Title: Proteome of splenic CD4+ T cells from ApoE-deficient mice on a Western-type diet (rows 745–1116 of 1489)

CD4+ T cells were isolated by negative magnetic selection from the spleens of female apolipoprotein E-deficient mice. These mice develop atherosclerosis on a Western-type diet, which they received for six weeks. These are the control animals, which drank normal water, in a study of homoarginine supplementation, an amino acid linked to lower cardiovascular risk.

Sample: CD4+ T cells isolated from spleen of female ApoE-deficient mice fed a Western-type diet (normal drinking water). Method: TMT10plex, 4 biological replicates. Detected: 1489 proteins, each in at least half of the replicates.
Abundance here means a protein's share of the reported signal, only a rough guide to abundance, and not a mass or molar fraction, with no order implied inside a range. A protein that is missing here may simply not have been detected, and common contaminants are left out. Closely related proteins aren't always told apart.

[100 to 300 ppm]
• Aars1 Alanine--tRNA ligase, cytoplasmic
• Abcf1 ATP-binding cassette sub-family F member 1
• Ablim1 Actin-binding LIM protein 1
• Acad9 Complex I assembly factor ACAD9, mitochondrial
• Acads Short-chain specific acyl-CoA dehydrogenase, mitochondrial
• Acap1 Arf-GAP with coiled-coil, ANK repeat and PH domain-containing protein 1
• Acot2/Acot1 Acyl-coenzyme A thioesterase 2, mitochondrial
• Acot7 Cytosolic acyl coenzyme A thioester hydrolase
• Acot9/Acot10 Acyl-coenzyme A thioesterase 9, mitochondrial
• Acp1 Low molecular weight phosphotyrosine protein phosphatase
• Acyp1 Acylphosphatase-1
• Add3 Gamma-adducin
• Adh5 Alcohol dehydrogenase class-3
• Adss2 Adenylosuccinate synthetase isozyme 2
• Ahcyl2 Putative adenosylhomocysteinase 3
• Aimp1 Aminoacyl tRNA synthase complex-interacting multifunctional protein 1
• Aip AH receptor-interacting protein
• Ak2 Adenylate kinase 2, mitochondrial
• Aldh18a1 Delta-1-pyrroline-5-carboxylate synthase
• Anxa7 Annexin A7
• Ap2a2/Ap2a1 AP-2 complex subunit alpha-2
• Ap2b1 AP-2 complex subunit beta
• Apmap Adipocyte plasma membrane-associated protein
• Asrgl1 Isoaspartyl peptidase/L-asparaginase
• Atp1b3 Sodium/potassium-transporting ATPase subunit beta-3
• Atp5f1e ATP synthase F(1) complex subunit epsilon, mitochondrial
• Atp5me ATP synthase F(0) complex subunit e, mitochondrial
• Atxn10 Ataxin-10
• Bclaf1 Bcl-2-associated transcription factor 1
• Blvra Biliverdin reductase A
• Bub3 Mitotic checkpoint protein BUB3
• C1qbp Complement component 1 Q subcomponent-binding protein, mitochondrial
• Cab39 Calcium-binding protein 39
• Camk2d/Camk2a Calcium/calmodulin-dependent protein kinase type II subunit delta
• Capn2 Calpain-2 catalytic subunit
• Casp1 Caspase-1
• Cbfb Core-binding factor subunit beta
• Cd3e T-cell surface glycoprotein CD3 epsilon chain
• Cd5 T-cell surface glycoprotein CD5
• Cdc37 Hsp90 co-chaperone Cdc37
• Cfdp1 Craniofacial development protein 1
• Cggbp1 CGG triplet repeat-binding protein 1
• Chchd3 MICOS complex subunit Mic19
• Cherp Calcium homeostasis endoplasmic reticulum protein
• Cisd2 CDGSH iron-sulfur domain-containing protein 2
• Ckb Creatine kinase B-type
• Cmas N-acylneuraminate cytidylyltransferase
• Cmpk1 UMP-CMP kinase
• Cnbp CCHC-type zinc finger nucleic acid binding protein
• Cnp 2',3'-cyclic-nucleotide 3'-phosphodiesterase
• Copb2 Coatomer subunit beta'
• Copz1 Coatomer subunit zeta-1
• Cox7a2 Cytochrome c oxidase subunit 7A2, mitochondrial
• Cox7c Cytochrome c oxidase subunit 7C, mitochondrial
• Cpne3 Copine-3
• Creb1/Atf1 Cyclic AMP-responsive element-binding protein 1
• Crlf3 Cytokine receptor-like factor 3
• Cstb Cystatin-B
• Cyb5r3 NADH-cytochrome b5 reductase 3
• Cyc1 Cytochrome c1, heme protein, mitochondrial
• Cyfip2 Cytoplasmic FMR1-interacting protein 2
• Cyth4 Cytohesin-4
• D8Ertd738e Leydig cell tumor 10 kDa protein homolog
• Dazap1 DAZ-associated protein 1
• Dctn2 Dynactin subunit 2
• Dcun1d1 DCN1-like protein 1
• Ddi2 Protein DDI1 homolog 2
• Ddost Dolichyl-diphosphooligosaccharide--protein glycosyltransferase 48 kDa subunit
• Ddx23 DEAD (Asp-Glu-Ala-Asp) box polypeptide 23
• Ddx42 ATP-dependent RNA helicase DDX42
• Dffa DNA fragmentation factor subunit alpha
• Diaph1 Protein diaphanous homolog 1
• Dis3 Exosome complex exonuclease RRP44
• Dlat Dihydrolipoyllysine-residue acetyltransferase component of pyruvate dehydrogenase complex, mitochondrial
• Dnaja2 DnaJ homolog subfamily A member 2
• Dnajb1 DnaJ homolog subfamily B member 1
• Dpf2 Zinc finger protein ubi-d4
• Dpy30 Protein dpy-30 homolog
• Dr1 Protein Dr1
• Dync1h1 Cytoplasmic dynein 1 heavy chain 1
• Dync1i2 Cytoplasmic dynein 1 intermediate chain 2
• Ebna1bp2 Probable rRNA-processing protein EBP2
• Echs1 Enoyl-CoA hydratase, mitochondrial
• Eefsec Selenocysteine-specific elongation factor
• Eif1/Eif1b Eukaryotic translation initiation factor 1
• Eif1ax/Eif1a Eukaryotic translation initiation factor 1A, X-chromosomal
• Eif2s2 Eukaryotic translation initiation factor 2 subunit 2
• Eif3e Eukaryotic translation initiation factor 3 subunit E
• Eif3g Eukaryotic translation initiation factor 3 subunit G
• Eif3h Eukaryotic translation initiation factor 3 subunit H
• Eif3k Eukaryotic translation initiation factor 3 subunit K
• Eif4e Eukaryotic translation initiation factor 4E
• Eif4h Eukaryotic translation initiation factor 4H
• Eif5 Eukaryotic translation initiation factor 5
• Eloc Elongin-C
• Eprs1 Bifunctional glutamate/proline--tRNA ligase
• Erp44 Endoplasmic reticulum resident protein 44
• Ets1 Protein C-ets-1
• Fabp5 Fatty acid-binding protein 5
• Fam107b Protein FAM107B
• Farsa Phenylalanine--tRNA ligase alpha subunit
• Farsb Phenylalanine--tRNA ligase beta subunit
• Fasn Fatty acid synthase
• Fdxr NADPH:adrenodoxin oxidoreductase, mitochondrial
• Fkbp5 Peptidyl-prolyl cis-trans isomerase FKBP5
• Flii Protein flightless-1 homolog
• Fth1 Ferritin heavy chain
• Ftl1 Ferritin light chain 1
• Ftsj3 pre-rRNA 2'-O-ribose RNA methyltransferase FTSJ3
• Gabpa GA-binding protein alpha chain
• Ganab Neutral alpha-glucosidase AB
• Gars1 Glycine--tRNA ligase
• Gart Trifunctional purine biosynthetic protein adenosine-3
• Gbp2 Guanylate-binding protein 2
• Gdi1 Rab GDP dissociation inhibitor alpha
• Gimap7 GTPase, IMAP family member 7
• Gimap8 GTPase IMAP family member 8
• Glod4 Glyoxalase domain-containing protein 4
• Glrx Glutaredoxin-1
• Glrx3 Glutaredoxin-3
• Gm2a Ganglioside GM2 activator
• Gmps GMP synthase [glutamine-hydrolyzing]
• Gng5 Guanine nucleotide-binding protein G(I)/G(S)/G(O) subunit gamma-5
• Gpd1l Glycerol-3-phosphate dehydrogenase 1-like protein
• Gpx1 Glutathione peroxidase 1
• Grb2 Growth factor receptor-bound protein 2
• Grpel1 GrpE protein homolog 1, mitochondrial
• Gsn Gelsolin
• Gsr Glutathione reductase, mitochondrial
• Gtf2f2 General transcription factor IIF subunit 2
• Gtpbp4 GTP-binding protein 4
• Hadh Hydroxyacyl-coenzyme A dehydrogenase, mitochondrial
• Hdhd5 Haloacid dehalogenase-like hydrolase domain-containing 5
• Hexa Beta-hexosaminidase subunit alpha
• Hmgn5 High mobility group nucleosome-binding domain-containing protein 5
• Hnrnph2 Heterogeneous nuclear ribonucleoprotein H2
• Hnrnpll Heterogeneous nuclear ribonucleoprotein L-like
• Htatsf1 17S U2 SnRNP complex component HTATSF1
• Huwe1 E3 ubiquitin-protein ligase HUWE1
• Hyou1 Hypoxia up-regulated protein 1
• Ide Insulin-degrading enzyme
• Idh3b Isocitrate dehydrogenase
• Igtp Immunity-related GTPase family M protein 3
• Ik Protein Red
• Ilkap Integrin-linked kinase-associated serine/threonine phosphatase 2C
• Impdh2 Inosine-5'-monophosphate dehydrogenase 2
• Ints5 Uncharacterized protein C11orf98 homolog
• Isg15 Ubiquitin-like protein ISG15
• Ist1 IST1 homolog
• Isyna1 Inositol-3-phosphate synthase 1
• Itgal Integrin alpha-L
• Itgb2 Integrin beta-2
• Kbtbd11 Kelch repeat and BTB domain-containing protein 11
• Kcnab2 Voltage-gated potassium channel subunit beta-2
• Khdrbs1 KH domain-containing, RNA-binding, signal transduction-associated protein 1
• Kif5b Kinesin-1 heavy chain
• Lcp2 Lymphocyte cytosolic protein 2
• Lnpep Leucyl-cystinyl aminopeptidase
• Lonp1 Lon protease homolog, mitochondrial
• Lpxn Leupaxin
• Lrrc47 Leucine-rich repeat-containing protein 47
• Lrrfip1 Leucine-rich repeat flightless-interacting protein 1
• Lsm4 U6 snRNA-associated Sm-like protein LSm4
• Lsm7/Caskin2 U6 snRNA-associated Sm-like protein LSm7
• Lsm8 U6 snRNA-associated Sm-like protein LSm8
• Luc7l3 Luc7-like protein 3
• Manf Mesencephalic astrocyte-derived neurotrophic factor
• Map2k1 Dual specificity mitogen-activated protein kinase kinase 1
• Map4 Microtubule-associated protein 4
• Mat2b Methionine adenosyltransferase 2 subunit beta
• Mbnl1/Mbnl2 Muscleblind-like protein 1
• Mcm2 DNA replication licensing factor MCM2
• Mcm5 DNA replication licensing factor MCM5
• Mien1 Migration and invasion enhancer 1
• Mlec Malectin
• Mob1a/Mob1b MOB kinase activator 1A
• Mrto4 mRNA turnover protein 4 homolog
• Msra Mitochondrial peptide methionine sulfoxide reductase
• Mtch2 Mitochondrial carrier homolog 2
• Mtdh Protein LYRIC
• Mtrex Exosome RNA helicase MTR4
• Myh14 Myosin-14
• Naa15 N-alpha-acetyltransferase 15, NatA auxiliary subunit
• Nap1l4 Nucleosome assembly protein 1-like 4
• Naxe NAD(P)H-hydrate epimerase
• Ndufa13 NADH dehydrogenase [ubiquinone] 1 alpha subcomplex subunit 13
• Ndufa2 NADH dehydrogenase [ubiquinone] 1 alpha subcomplex subunit 2
• Ndufa5 NADH dehydrogenase [ubiquinone] 1 alpha subcomplex subunit 5
• Ndufa8 NADH dehydrogenase [ubiquinone] 1 alpha subcomplex subunit 8
• Ndufa9 NADH dehydrogenase [ubiquinone] 1 alpha subcomplex subunit 9, mitochondrial
• Ndufb8 NADH dehydrogenase [ubiquinone] 1 beta subcomplex subunit 8, mitochondrial
• Ndufc2 NADH dehydrogenase [ubiquinone] 1 subunit C2
• Ndufs1 NADH-ubiquinone oxidoreductase 75 kDa subunit, mitochondrial
• Ndufs2 NADH dehydrogenase [ubiquinone] iron-sulfur protein 2, mitochondrial
• Ndufs4 NADH dehydrogenase [ubiquinone] iron-sulfur protein 4, mitochondrial
• Ndufs6 NADH dehydrogenase [ubiquinone] iron-sulfur protein 6, mitochondrial
• Ndufs7 NADH dehydrogenase [ubiquinone] iron-sulfur protein 7, mitochondrial
• Ndufv2 NADH dehydrogenase [ubiquinone] flavoprotein 2, mitochondrial
• Nhp2 H/ACA ribonucleoprotein complex subunit 2
• Nipsnap1 Protein NipSnap homolog 1
• Nmi N-myc-interactor
• Nop16 Nucleolar protein 16
• Nop58 Nucleolar protein 58
• Npepps Puromycin-sensitive aminopeptidase
• Nsf Vesicle-fusing ATPase
• Nucb1 Nucleobindin-1
• Nucks1 Nuclear ubiquitous casein and cyclin-dependent kinase substrate 1
• Nudc Nuclear migration protein nudC
• Nup153 Nuclear pore complex protein Nup153
• Nup210 Nuclear pore membrane glycoprotein 210
• Nup93 Nuclear pore complex protein Nup93
• Nup98 Nuclear pore complex protein Nup98-Nup96
• Oxsr1 Serine/threonine-protein kinase OSR1
• Pdap1 28 kDa heat- and acid-stable phosphoprotein
• Pdcd10 Programmed cell death protein 10
• Pdcd5 Programmed cell death protein 5
• Pdia6 Protein disulfide-isomerase A6
• Pdk1 [Pyruvate dehydrogenase (acetyl-transferring)] kinase isozyme 1, mitochondrial
• Pdlim2/Fndc3c1 PDZ and LIM domain protein 2
• Pds5a Sister chromatid cohesion protein PDS5 homolog A
• Pds5b Sister chromatid cohesion protein PDS5 homolog B
• Pfdn1 Prefoldin subunit 1
• Pfdn2 Prefoldin subunit 2
• Pgrmc1 Membrane-associated progesterone receptor component 1
• Phf5a PHD finger-like domain-containing protein 5A
• Phpt1 14 kDa phosphohistidine phosphatase
• Pik3r1 Phosphatidylinositol 3-kinase regulatory subunit alpha
• Pin4 Peptidyl-prolyl cis-trans isomerase NIMA-interacting 4
• Pml Protein PML
• Pnkp Bifunctional polynucleotide phosphatase/kinase
• Pnn Pinin
• Poldip3 Polymerase delta-interacting protein 3
• Polr2a DNA-directed RNA polymerase II subunit RPB1
• Polr2h DNA-directed RNA polymerases I, II, and III subunit RPABC3
• Ppil1 Peptidyl-prolyl cis-trans isomerase-like 1
• Ppm1f Protein phosphatase 1F
• Ppp1r12a Protein phosphatase 1 regulatory subunit 12A
• Ppp6c Serine/threonine-protein phosphatase 6 catalytic subunit
• Prkca Protein kinase C alpha type
• Prmt1 Protein arginine N-methyltransferase 1
• Prpf31 U4/U6 small nuclear ribonucleoprotein Prp31
• Prpsap2/Prpsap1 Phosphoribosyl pyrophosphate synthase-associated protein 2
• Psat1 Phosphoserine aminotransferase
• Psmb4 Proteasome subunit beta type-4
• Psmb7 Proteasome subunit beta type-7
• Psmc2 26S proteasome regulatory subunit 7
• Psmd14 26S proteasome non-ATPase regulatory subunit 14
• Psmd2 26S proteasome non-ATPase regulatory subunit 2
• Psmd4 26S proteasome non-ATPase regulatory subunit 4
• Psmd7 26S proteasome non-ATPase regulatory subunit 7
• Psmd8 26S proteasome non-ATPase regulatory subunit 8
• Psme3ip1 PSME3-interacting protein
• Ptbp3 Polypyrimidine tract-binding protein 3
• Ptk2b Protein-tyrosine kinase 2-beta
• Puf60 Poly(U)-binding-splicing factor PUF60
• Pura Transcriptional activator protein Pur-alpha
• Pygb Glycogen phosphorylase, brain form
• Q6PIU9 Uncharacterized protein FLJ45252 homolog
• Qdpr Dihydropteridine reductase
• QNG1 Queuosine 5'-phosphate N-glycosylase/hydrolase
• Rab10 Ras-related protein Rab-10
• Rab14 Ras-related protein Rab-14
• Rab1a Ras-related protein Rab-1A
• Rab27a Ras-related protein Rab-27A
• Rab5c Ras-related protein Rab-5C
• Ranbp2 E3 SUMO-protein ligase RanBP2
• Rap1gds1 Rap1 GTPase-GDP dissociation stimulator 1
• Rars1 Arginine--tRNA ligase, cytoplasmic
• Rasgrp2 RAS guanyl-releasing protein 2
• Rbm10 RNA-binding protein 10
• Rbm14 RNA-binding protein 14
• Rbm25 RNA-binding protein 25
• Rbmx RNA-binding motif protein, X chromosome
• Rexo2 Oligoribonuclease, mitochondrial
• Riox2 Ribosomal oxygenase 2
• Ripk3 Receptor-interacting serine/threonine-protein kinase 3
• Rnpep Aminopeptidase B
• Rpa2 Replication protein A 32 kDa subunit
• Rpl30 Large ribosomal subunit protein eL30
• Rpl38 Large ribosomal subunit protein eL38
• Rps26 Small ribosomal subunit protein eS26
• Rrbp1 Ribosome-binding protein 1
• Rrp9 U3 small nucleolar RNA-interacting protein 2
• Rsl1d1 Ribosomal L1 domain-containing protein 1
• Rsu1 Ras suppressor protein 1
• RTRAF RNA transcription, translation and transport factor protein
• S100a6 Protein S100-A6
• Sarnp SAP domain-containing ribonucleoprotein
• Sdhb Succinate dehydrogenase [ubiquinone] iron-sulfur subunit, mitochondrial
• Sec31a Protein transport protein Sec31A
• Sephs1 Selenide, water dikinase 1
• Septin2 Septin-2
• Septin6 Septin-6
• Serpinb1a/Serpinb1c Leukocyte elastase inhibitor A
• Sfxn1 Sideroflexin-1
• Sh2d1a SH2 domain-containing protein 1A
• Sh3bgrl Adapter Sh3bgrl
• Shmt2 Serine hydroxymethyltransferase, mitochondrial
• Skap1 Src kinase-associated phosphoprotein 1
• Slfn1 Schlafen family member 1
• Sltm SAFB-like transcription modulator
• Smchd1 Structural maintenance of chromosomes flexible hinge domain-containing protein 1
• Snrnp40 U5 small nuclear ribonucleoprotein 40 kDa protein
• Snrpb/Snrpn Small nuclear ribonucleoprotein-associated protein B
• Snrpb2 U2 small nuclear ribonucleoprotein B''
• Snrpg Small nuclear ribonucleoprotein G
• Snw1 SNW domain-containing protein 1
• Snx1 Sorting nexin-1
• Snx2 Sorting nexin-2
• Spcs1 Signal peptidase complex subunit 1
• Spcs2 Signal peptidase complex subunit 2
• Spn Leukosialin
• Srm Spermidine synthase
• Srsf10 Serine/arginine-rich splicing factor 10
• Srsf5 Serine/arginine-rich splicing factor 5
• Srsf6 Serine/arginine-rich splicing factor 6
• Ssu72 RNA polymerase II subunit A C-terminal domain phosphatase SSU72
• Stat5a Signal transducer and activator of transcription 5A
• Stim1 Stromal interaction molecule 1
• Stk17b Serine/threonine-protein kinase 17B
• Stmn1 Stathmin
• Strap Serine-threonine kinase receptor-associated protein
• Strip1/Strip2 Striatin-interacting protein 1
• Sumo1 Small ubiquitin-related modifier 1
• Surf6 Surfeit locus protein 6
• Sympk Symplekin
• Taf15 TAF15 RNA polymerase II, TATA box binding protein (TBP)-associated factor
• Tcerg1 Transcription elongation regulator 1
• Tecr Very-long-chain enoyl-CoA reductase
• Tes Testin
• Tgtp1/Tgtp2 T-cell-specific guanine nucleotide triphosphate-binding protein 1
• Thyn1 Thymocyte nuclear protein 1
• Timm9 Mitochondrial import inner membrane translocase subunit Tim9
• Tmed10 Transmembrane emp24 domain-containing protein 10
• Tmem109 Voltage-gated monoatomic cation channel TMEM109
• Tomm70 Mitochondrial import receptor subunit TOM70
• Tor1aip1 Torsin-1A-interacting protein 1
• Tpd52l2 Tumor protein D54
• Tra2a Transformer-2 protein homolog alpha
• Trap1 Heat shock protein 75 kDa, mitochondrial
• Trappc3 Trafficking protein particle complex subunit 3
• Trim21 E3 ubiquitin-protein ligase TRIM21
• Trmt112 Multifunctional methyltransferase subunit TRM112-like protein
• Ttll12 Tubulin--tyrosine ligase-like protein 12
• Txndc17 Thioredoxin domain-containing protein 17
• Txnrd1 Thioredoxin reductase 1, cytoplasmic
• Txnrd2 Thioredoxin reductase 2, mitochondrial
• Ubap2l Ubiquitin-associated protein 2-like
• Uchl3/Uchl4 Ubiquitin carboxyl-terminal hydrolase isozyme L3
• Ufm1 Ubiquitin-fold modifier 1
• Uggt1 UDP-glucose:glycoprotein glucosyltransferase 1
• Uso1 General vesicular transport factor p115
• Usp14 Ubiquitin carboxyl-terminal hydrolase 14
• Usp39 Ubiquitin carboxyl-terminal hydrolase 39
• Vapa Vesicle-associated membrane protein-associated protein A
• Vapb Vesicle-associated membrane protein-associated protein B
• Vav1 Proto-oncogene vav
• Vdac3 Non-selective voltage-gated ion channel VDAC3
• Vrk1 Serine/threonine-protein kinase VRK1
• Wars1 Tryptophan--tRNA ligase, cytoplasmic
• Was Actin nucleation-promoting factor WAS
• Wbp11 WW domain-binding protein 11
• Wdr18 WD repeat-containing protein 18
• Wdr5 WD repeat-containing protein 5
• Wdr82 WD repeat-containing protein 82
• Xrcc5 X-ray repair cross-complementing protein 5
• Yars1 Tyrosine--tRNA ligase, cytoplasmic
• Ybx1 Y-box-binding protein 1
• Yy1/Yy2 Transcriptional repressor protein YY1
• Zbp1 Z-DNA-binding protein 1
• Zc3h11a Zinc finger CCCH domain-containing protein 11A
• Znf22 Zinc finger protein 22